**chmp4c Charged multivesicular body protein 4c in Danio rerio [Q6IQ73]**

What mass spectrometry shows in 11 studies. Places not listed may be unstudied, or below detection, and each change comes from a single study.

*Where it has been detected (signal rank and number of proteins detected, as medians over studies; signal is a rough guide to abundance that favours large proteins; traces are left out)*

- brain | rank 220 of 800 (1 study)
- larval trunk | rank 1300 of 5700 (1 study)
- endothelial cells | rank 880 of 2000 (1 study)
- embryo | rank 1500 of 5700 (2 studies, 470 to 2500)
- ventricle | rank 1500 of 5000 (1 study)
- retina | rank 800 of 1300 (1 study)
- atrium | rank 1800 of 5300 (1 study)
- sperm | rank 1700 of 4700 (1 study)
- larva | rank 2500 of 6000 (1 study)
- liver | rank 3500 of 5200 (1 study)

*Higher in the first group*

- bbs1 knockout vs wild type [whole eyes of adult zebrafish]: 2.3× (n=4)

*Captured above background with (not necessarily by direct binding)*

- AHA-labeled (4 mM, 48 h) vs unlabeled control [BONCAT (DBCO-agarose click) pull-downs from whole zebrafish larvae]: 9.2× (n=3)